Proteome of hippocampus from adult male i4F mice given vehicle [1-439 of 4839]

Hippocampi were taken from adult male i4F mice, which carry doxycycline-inducible Yamanaka factors (Oct4, Sox2, Klf4, c-Myc). The hippocampus was injected with a virus that makes the factors inducible only in neurons, but these mice received vehicle instead of doxycycline for about six months, so the factors stayed off. They serve as the non-tauopathy, non-reprogrammed reference in a study of partial neuronal reprogramming in a tau mouse model.

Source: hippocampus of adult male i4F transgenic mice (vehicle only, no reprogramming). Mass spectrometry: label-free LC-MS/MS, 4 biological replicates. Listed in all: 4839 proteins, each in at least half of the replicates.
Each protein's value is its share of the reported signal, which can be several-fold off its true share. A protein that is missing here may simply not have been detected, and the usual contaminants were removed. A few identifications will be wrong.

rank,gene,accession,share (%)
1,Atp5f1b,P56480,2.7
2,Atp5f1a,Q03265,2.6
3,Dpysl2,O08553,2
4,Mdh2,P08249,1.9
5,Cltc,Q68FD5,1.7
6,Ckb,Q04447,1.2
7,Hba,P01942,1.1
8,Gapdh,P16858,1.1
9,Aco2,Q99KI0,1.1
10,Ywhaz,P63101,1
11,Atp1a3,Q6PIC6,0.97
12,Got2,P05202,0.95
13,Eno1,P17182,0.85
14,Mdh1,P14152,0.84
15,Atp1b1,P14094,0.83
16,Tpi1,P17751,0.79
17,Tuba4a,P68368,0.76
18,Got1,P05201,0.72
19,Ywhae,P62259,0.68
20,Alb,P07724,0.64
21,Aldoc,P05063,0.57
22,Ina,P46660,0.56
23,Map2,P20357,0.54
24,Hbb-b1,P02088,0.53
25,Camk2a,P11798,0.52
26,Map1a,Q9QYR6,0.49
27,Eno2,P17183,0.49
28,Pebp1,P70296,0.48
29,Slc25a4,P48962,0.45
30,Cs,Q9CZU6,0.45
31,Ywhag,P61982,0.44
32,Uchl1,Q9R0P9,0.41
33,Nefl,P08551,0.41
34,Dync1h1,Q9JHU4,0.41
35,Pgam1,Q9DBJ1,0.41
36,Pdha1,P35486,0.39
37,Glul,P15105,0.39
38,Ldhb,P16125,0.38
39,Atp6v1b2,P62814,0.38
40,Hsp90ab1,P11499,0.38
41,Syt1,P46096,0.37
42,Prdx6,O08709,0.36
43,Uqcrc1,Q9CZ13,0.36
44,Gdi1,P50396,0.35
45,Aldoa,P05064,0.35
46,Calm1,P0DP26,0.35
47,Cntn1,P12960,0.34
48,Dlat,Q8BMF4,0.34
49,Ndufs1,Q91VD9,0.34
50,Tmsb4x,P20065,0.33
51,Prdx5,P99029,0.33
52,Pdhb,Q9D051,0.32
53,Uba1,Q02053,0.32
54,Vdac2,Q60930,0.31
55,Vcp,Q01853,0.31
56,H4c1,P62806,0.3
57,Plp1,P60202,0.3
58,Atp1a1,Q8VDN2,0.3
59,Mif,P34884,0.29
60,Uqcrc2,Q9DB77,0.29
61,Atp5po,Q9DB20,0.29
62,Nefm,P08553,0.29
63,Gpi,P06745,0.29
64,Hspe1,Q64433,0.28
65,Gstm1,P10649,0.28
66,Basp1,Q91XV3,0.28
67,Slc25a5,P51881,0.28
68,Map1b,P14873,0.27
69,Atp6v1e1,P50518,0.27
70,Synj1,Q8CHC4,0.26
71,Cox6c,Q9CPQ1,0.26
72,Slc25a3,Q8VEM8,0.26
73,Crym,O54983,0.26
74,Ckmt1,P30275,0.25
75,Thy1,P01831,0.25
76,Pacsin1,Q61644,0.25
77,Tubb2a,Q7TMM9,0.25
78,Tubb3,Q9ERD7,0.24
79,Cfl1,P18760,0.24
80,Cox6b1,P56391,0.24
81,Prkcg,P63318,0.24
82,Pygb,Q8CI94,0.23
83,Ywhah,P68510,0.23
84,Rab3a,P63011,0.23
85,Crmp1,P97427,0.22
86,Gpd2,Q64521,0.22
87,Cox5a,P12787,0.22
88,Sh3gl2,Q62420,0.22
89,Cox4i1,P19783,0.22
90,Gpm6a,P35802,0.21
91,Ncan,P55066,0.21
92,Cox5b,P19536,0.21
93,Atp5f1c,Q91VR2,0.21
94,Napb,P28663,0.21
95,Atp1a2,Q6PIE5,0.2
96,Septin7,O55131,0.2
97,Atp6v0d1,P51863,0.2
98,Ap2a2,P17427,0.2
99,Pfn1,P62962,0.2
100,Sod1,P08228,0.2
101,Ap2b1,Q9DBG3,0.2
102,Amph,Q7TQF7,0.19
103,Sucla2,Q9Z2I9,0.19
104,Ap2a1,P17426,0.19
105,Tubb4a,Q9D6F9,0.19
106,Stx1b,P61264,0.19
107,Bcan,Q61361,0.19
108,Syngap1,F6SEU4,0.19
109,Ldha,P06151,0.19
110,Nfasc,Q810U3,0.19
111,Fkbp1a,P26883,0.19
112,Syp,Q62277,0.18
113,Ap2m1,P84091,0.18
114,Idh3a,Q9D6R2,0.18
115,Cpne6,Q9Z140,0.18
116,Ppp2r1a,Q76MZ3,0.18
117,Mtco2,P00405,0.18
118,Camk2b,P28652,0.17
119,Wdr1,O88342,0.17
120,Tppp,Q7TQD2,0.17
121,Atp2b1,G5E829,0.17
122,Pdia3,P27773,0.17
123,Actr3,Q99JY9,0.17
124,Actr2,P61161,0.17
125,Tkt,P40142,0.17
126,Trap1,Q9CQN1,0.16
127,Ca2,P00920,0.16
128,Mapk1,P63085,0.16
129,Hspa4,Q61316,0.16
130,Eef1a1,P10126,0.16
131,Npepps,Q11011,0.16
132,Sdha,Q8K2B3,0.16
133,Acat1,Q8QZT1,0.15
134,Gprin1,Q3UNH4,0.15
135,Dbi,P31786,0.15
136,Slc25a12,Q8BH59,0.15
137,Cyc1,Q9D0M3,0.15
138,Pfkm,P47857,0.15
139,Vsnl1,P62761,0.14
140,Park7,Q99LX0,0.14
141,Arhgdia,Q99PT1,0.14
142,Ndufa4,Q62425,0.14
143,Tagln3,Q9R1Q8,0.14
144,Arpc1a,Q9R0Q6,0.14
145,Sod2,P09671,0.14
146,Hspa12a,Q8K0U4,0.14
147,Fasn,P19096,0.14
148,Capza2,P47754,0.13
149,Ndufv1,Q91YT0,0.13
150,Atp5pf,P97450,0.13
151,Uqcrfs1,Q9CR68,0.13
152,Septin5,Q9Z2Q6,0.13
153,Cand1,Q6ZQ38,0.13
154,Cct3,P80318,0.13
155,Gda,Q9R111,0.13
156,Mog,Q61885,0.13
157,Camkv,Q3UHL1,0.13
158,Usp5,P56399,0.12
159,Arpc2,Q9CVB6,0.12
160,Idh3g,P70404,0.12
161,Hsp90b1,P08113,0.12
162,Myh9,Q8VDD5,0.12
163,Atp6v1c1,Q9Z1G3,0.12
164,Snca,O55042,0.12
165,Fscn1,Q61553,0.12
166,Atp6v1g2,Q9WTT4,0.12
167,Coro1a,O89053,0.12
168,Clta,O08585,0.12
169,Snap91,Q61548,0.11
170,Pc,Q05920,0.11
171,Atp5mf,P56135,0.11
172,Gatd3,Q9D172,0.11
173,Phb1,P67778,0.11
174,Icam5,Q60625,0.11
175,Sv2a,Q9JIS5,0.11
176,Anxa6,P14824,0.11
177,Napg,Q9CWZ7,0.11
178,Glud1,P26443,0.11
179,Cbr1,P48758,0.11
180,Ube2n,P61089,0.11
181,Atp6v1a,P50516,0.11
182,Cct8,P42932,0.11
183,Eef1a2,P62631,0.11
184,Sptbn1,Q62261,0.1
185,Vdac3,Q60931,0.1
186,Dld,O08749,0.1
187,Atp5pd,Q9DCX2,0.1
188,Gng2,P63213,0.1
189,Apoa1,Q00623,0.1
190,Atp1b2,P14231,0.1
191,Nid1,P10493,0.1
192,Gstp1,P19157,0.099
193,Uqcrb,Q9D855,0.099
194,Hapln1,Q9QUP5,0.097
195,Myh10,Q61879,0.097
196,Rasip1,Q3U0S6,0.097
197,Pclo,Q9QYX7,0.096
198,Eef1g,Q9D8N0,0.096
199,Sfxn3,Q91V61,0.096
200,Ndufs2,Q91WD5,0.095
201,Atp6v1h,Q8BVE3,0.094
202,Tpm3,P21107,0.093
203,Oxct1,Q9D0K2,0.093
204,Actn1,Q7TPR4,0.093
205,Phgdh,Q61753,0.093
206,Dmxl2,Q8BPN8,0.092
207,Dctn2,Q99KJ8,0.092
208,Map6,Q7TSJ2,0.092
209,H3-5,P02301,0.092
210,Arpc3,Q9JM76,0.091
211,Cap1,P40124,0.091
212,Suclg1,Q9WUM5,0.091
213,Myo5a,Q99104,0.091
214,Syngr1,O55100,0.091
215,Phb2,O35129,0.09
216,Arpc4,P59999,0.09
217,Qdpr,Q8BVI4,0.09
218,Prdx2,Q61171,0.09
219,Ptprz1,B9EKR1,0.09
220,Ak1,Q9R0Y5,0.089
221,Syngr3,Q8R191,0.088
222,Tomm70,Q9CZW5,0.088
223,Sdhb,Q9CQA3,0.088
224,Apoe,P08226,0.087
225,Ndufs3,Q9DCT2,0.087
226,Aldh2,P47738,0.087
227,Slc25a22,Q9D6M3,0.086
228,Cct2,P80314,0.086
229,Cntnap1,O54991,0.085
230,Ran,P62827,0.085
231,Otub1,Q7TQI3,0.084
232,Gnb2,P62880,0.084
233,H2bc7,P10853,0.084
234,Prdx3,P20108,0.084
235,Napa,Q9DB05,0.083
236,Cap2,Q9CYT6,0.083
237,Slc17a7,Q3TXX4,0.083
238,Cttn,Q60598,0.083
239,Rab7a,P51150,0.083
240,Rtn1,Q8K0T0,0.083
241,Atp2b2,Q9R0K7,0.082
242,Nefh,P19246,0.082
243,Sncb,Q91ZZ3,0.082
244,Pfkl,P12382,0.082
245,Tubb6,Q922F4,0.082
246,Cct5,P80316,0.081
247,Psap,Q61207,0.08
248,Ddah1,Q9CWS0,0.08
249,Gria1,P23818,0.08
250,Acsbg1,Q99PU5,0.08
251,Aldh5a1,Q8BWF0,0.08
252,Nipsnap1,O55125,0.079
253,Cotl1,Q9CQI6,0.079
254,Nptn,P97300,0.078
255,Slc25a11,Q9CR62,0.078
256,Sv2b,Q8BG39,0.076
257,Ptk2b,Q9QVP9,0.076
258,Snap25,P60879,0.075
259,Pgm1,Q9D0F9,0.075
260,Dstn,Q9R0P5,0.075
261,Phyhip,Q8K0S0,0.074
262,Igsf8,Q8R366,0.074
263,Opa1,P58281,0.074
264,Hnrnpm,Q9D0E1,0.073
265,Rack1,P68040,0.072
266,Slc27a4,Q91VE0,0.072
267,Aldh6a1,Q9EQ20,0.072
268,Dpysl4,O35098,0.072
269,Epb41l2,O70318,0.071
270,Cdk5,P49615,0.071
271,Cct4,P80315,0.071
272,Tf,Q921I1,0.07
273,Bdh1,Q80XN0,0.07
274,Cplx2,P84086,0.07
275,Rph3a,P47708,0.068
276,Coro1c,Q9WUM4,0.067
277,Rab14,Q91V41,0.066
278,Aldh1l1,Q8R0Y6,0.066
279,Ndufa10,Q99LC3,0.066
280,Glo1,Q9CPU0,0.066
281,Ppp3cb,P48453,0.065
282,Gnb1,P62874,0.065
283,Hadha,Q8BMS1,0.064
284,Dpysl3,Q62188,0.064
285,Lrp1,Q91ZX7,0.063
286,Ndufv2,Q9D6J6,0.063
287,Gstm5,P48774,0.063
288,Calr,P14211,0.063
289,Idh2,P54071,0.063
290,Hpca,P84075,0.062
291,Letm1,Q9Z2I0,0.062
292,Dars1,Q922B2,0.061
293,Atp5pb,Q9CQQ7,0.061
294,Acly,Q91V92,0.061
295,Fabp5,Q05816,0.061
296,Ndufa8,Q9DCJ5,0.061
297,Dpysl5,Q9EQF6,0.059
298,Pura,P42669,0.059
299,Rida,P52760,0.059
300,Gnaq,P21279,0.059
301,Atp5me,Q06185,0.059
302,Lasp1,Q61792,0.059
303,Matr3,Q8K310,0.059
304,Psat1,Q99K85,0.058
305,Ndufa9,Q9DC69,0.057
306,Echs1,Q8BH95,0.057
307,Cisd1,Q91WS0,0.057
308,Cct7,P80313,0.057
309,Nherf1,P70441,0.057
310,Mapk3,Q63844,0.057
311,Gphn,Q8BUV3,0.056
312,Aars1,Q8BGQ7,0.056
313,Cox7a2,P48771,0.056
314,Ppp1r7,Q3UM45,0.056
315,Pabpc1,P29341,0.056
316,Akr1b1,P45376,0.056
317,Dlg3,P70175,0.055
318,Ndufs8,Q8K3J1,0.055
319,Necap1,Q9CR95,0.055
320,Rpsa,P14206,0.055
321,Pdxp,P60487,0.055
322,Pgm2l1,Q8CAA7,0.054
323,Pdxk,Q8K183,0.054
324,Sfpq,Q8VIJ6,0.054
325,Vps35,Q9EQH3,0.054
326,Mapre3,Q6PER3,0.054
327,Hnrnpl,Q8R081,0.053
328,Vamp2,P63044,0.053
329,Ddt,O35215,0.053
330,Anxa7,Q07076,0.053
331,Ap2s1,P62743,0.053
332,Itpka,Q8R071,0.052
333,Kpnb1,P70168,0.052
334,Ndufb10,Q9DCS9,0.051
335,Cndp2,Q9D1A2,0.051
336,Ahcyl1,Q80SW1,0.051
337,Cadm2,Q8BLQ9,0.051
338,Rps3,P62908,0.051
339,Idh1,O88844,0.051
340,Rab2a,P53994,0.051
341,Ctnnb1,Q02248,0.05
342,Gnai1,B2RSH2,0.05
343,Hebp1,Q9R257,0.05
344,St13,Q99L47,0.05
345,Hadhb,Q99JY0,0.05
346,Kctd12,Q6WVG3,0.05
347,Etfb,Q9DCW4,0.049
348,Psma1,Q9R1P4,0.049
349,Scrn1,Q9CZC8,0.049
350,Dpp6,Q9Z218,0.049
351,Pcbp1,P60335,0.049
352,Actn4,P57780,0.049
353,Ndufa12,Q7TMF3,0.049
354,Rplp2,P99027,0.048
355,Actbl2,Q8BFZ3,0.048
356,Etfa,Q99LC5,0.048
357,Ap1b1,O35643,0.047
358,Omg,Q63912,0.047
359,Cnrip1,Q5M8N0,0.047
360,Pi4ka,E9Q3L2,0.047
361,Skp1,Q9WTX5,0.047
362,Ap3b2,Q9JME5,0.047
363,Acot13,Q9CQR4,0.046
364,Hspa2,P17156,0.046
365,Impa1,O55023,0.046
366,Pzp,Q61838,0.046
367,Arpc5,Q9CPW4,0.046
368,Ndufa13,Q9ERS2,0.046
369,Cend1,Q9JKC6,0.045
370,Cyfip2,Q5SQX6,0.045
371,Cldn11,Q60771,0.045
372,Ahcy,P50247,0.045
373,Mtch2,Q791V5,0.044
374,Pcca,Q91ZA3,0.044
375,Vapa,Q9WV55,0.044
376,Gstp2,P46425,0.044
377,Slc1a3,P56564,0.044
378,Cpe,Q00493,0.044
379,Asrgl1,Q8C0M9,0.044
380,Pdhx,Q8BKZ9,0.044
381,Prdx1,P35700,0.044
382,Pcsk1n,Q9QXV0,0.044
383,Ddb1,Q3U1J4,0.044
384,Atp6v1d,P57746,0.043
385,Mt3,P28184,0.043
386,Gpd1,P13707,0.043
387,Ppm1e,Q80TL0,0.043
388,Pafah1b2,Q61206,0.043
389,Shank1,D3YZU1,0.043
390,Sptb,P15508,0.043
391,Wasf1,Q8R5H6,0.043
392,Flot1,O08917,0.043
393,Stmn1,P54227,0.042
394,Pfkp,Q9WUA3,0.042
395,Stx1a,O35526,0.042
396,Nebl,Q9DC07,0.042
397,Canx,P35564,0.042
398,Rock2,P70336,0.042
399,Septin8,Q8CHH9,0.041
400,Lsamp,Q8BLK3,0.04
401,Atp5f1e,P56382,0.04
402,Atp2b4,Q6Q477,0.04
403,Kbtbd11,Q8BNW9,0.04
404,Septin11,Q8C1B7,0.04
405,Arpc1b,Q9WV32,0.04
406,Luc7l2,Q7TNC4,0.04
407,Ass1,P16460,0.04
408,Rpn1,Q91YQ5,0.04
409,Dync1li1,Q8R1Q8,0.039
410,Tln2,Q71LX4,0.039
411,Syn2,Q64332,0.039
412,Gnai2,P08752,0.039
413,Dbnl,Q62418,0.039
414,Hibadh,Q99L13,0.039
415,Pcp4,P63054,0.039
416,Uqcrq,Q9CQ69,0.039
417,Ncl,P09405,0.039
418,Map4,P27546,0.039
419,Dnm1,P39053,0.039
420,Ppid,Q9CR16,0.038
421,Ndufc2,Q9CQ54,0.038
422,Acsl6,Q91WC3,0.038
423,Uqcrh,P99028,0.038
424,Vim,P20152,0.038
425,Atp5if1,O35143,0.038
426,Samm50,Q8BGH2,0.038
427,Yars1,Q91WQ3,0.038
428,Git1,Q68FF6,0.038
429,Arf3,P61205,0.038
430,Rps3a,P97351,0.038
431,Gad2,P48320,0.038
432,Ndufa6,Q9CQZ5,0.038
433,Mtpn,P62774,0.038
434,Spr,Q64105,0.038
435,Cct6a,P80317,0.038
436,Ppib,P24369,0.037
437,Psma4,Q9R1P0,0.037
438,Ctsd,P18242,0.037
439,Rapgef2,Q8CHG7,0.037

Mitochondrial energy enzymes (ATP synthase subunits, malate dehydrogenase, aconitase, aspartate aminotransferase) and glycolytic enzymes rank near the top, alongside neuron-enriched proteins such as Dpysl2, Camk2a, Map2, alpha-internexin, neurofilament light and gamma-enolase. Astrocytic markers glutamine synthetase and aldolase C also appear. Hemoglobin and albumin reflect blood retained in the dissected tissue.